# TACD2 – Tumor-associated calcium signal transducer 2, Salmo salar

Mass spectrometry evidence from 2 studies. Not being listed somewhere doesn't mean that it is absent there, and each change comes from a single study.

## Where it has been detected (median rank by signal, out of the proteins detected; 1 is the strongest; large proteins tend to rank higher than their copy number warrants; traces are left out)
skin mucus — #100 of 860 (1 study)
telencephalon — #860 of 9700 (1 study)
pituitary gland — #1700 of 9400 (1 study)